## Plasmodium falciparum PF3D7_0830400, CRA domain-containing protein, putative [Q8IBD0]

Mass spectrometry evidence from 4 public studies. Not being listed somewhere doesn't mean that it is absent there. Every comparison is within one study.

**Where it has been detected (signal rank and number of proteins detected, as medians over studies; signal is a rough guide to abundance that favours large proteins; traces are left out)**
- gametocytes [#720 of 4300 (1 study)]
- cultured cells (Plasmodium falciparum with Homo sapiens) [#550 of 2500 (1 study)]
- asexual blood stage (Plasmodium falciparum with Homo sapiens) [#1600 of 5900 (1 study)]
- cultured cells [#1800 of 3800 (2 studies, 1700 to 2000)]

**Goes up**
- Plasmodium falciparum gametocytes in cultured human red blood cells; GD1 knockout vs wild type, day 3: 1.7× (n=5)
- Plasmodium falciparum gametocytes in cultured human red blood cells; GD1 knockout vs wild type, day 5: 1.8× (n=5)